## Gmppb Mannose-1-phosphate guanylyltransferase catalytic subunit beta in Drosophila melanogaster

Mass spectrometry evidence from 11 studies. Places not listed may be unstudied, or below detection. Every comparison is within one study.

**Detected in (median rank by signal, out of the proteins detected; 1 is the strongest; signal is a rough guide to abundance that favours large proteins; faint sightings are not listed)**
S2R+ cells — no. 570 of 4200 (1 study)
S2 cells — no. 560 of 1400 (1 study)
S2 cells (Drosophila melanogaster with Cricket paralysis virus) — no. 560 of 1400 (1 study)
midgut — no. 910 of 1900 (2 studies, 870 to 940)
preblastoderm embryo extract — no. 1200 of 2500 (1 study)
testis — no. 2000 of 5700 (1 study)
head — no. 2800 of 5800 (2 studies, 2500 to 3200)
prepupa — no. 3400 of 6900 (1 study)

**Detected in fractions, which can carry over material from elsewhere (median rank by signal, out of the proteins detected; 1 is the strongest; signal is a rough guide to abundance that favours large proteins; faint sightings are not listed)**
L2-4 cells, cytoplasm — no. 560 of 3300 (1 study)
L2-4 cells, membranes — no. 1200 of 3900 (1 study)

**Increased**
P. entomophila infection (16 h) vs uninfected — dissected guts of adult male Drosophila melanogaster — 1.6-fold (n=5)
P. entomophila infection (16 h) vs uninfected — dissected guts of adult female Drosophila melanogaster — 2.5-fold (n=5)